# BCAS2 (Pre-mRNA-splicing factor SPF27), Drosophila melanogaster

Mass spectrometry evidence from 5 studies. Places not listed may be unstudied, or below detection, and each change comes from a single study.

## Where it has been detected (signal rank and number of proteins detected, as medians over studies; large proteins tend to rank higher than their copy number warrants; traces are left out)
* embryo  #1100 of 1600 (1 study)
* S2R+ cells  #2300 of 4200 (1 study)
* larva  #3400 of 5100 (2 studies, 3300 to 3500)
* prepupa  #4600 of 6900 (1 study)

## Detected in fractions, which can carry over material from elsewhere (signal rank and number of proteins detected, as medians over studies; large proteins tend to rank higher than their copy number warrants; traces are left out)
* embryo, nucleus  #410 of 3600 (1 study)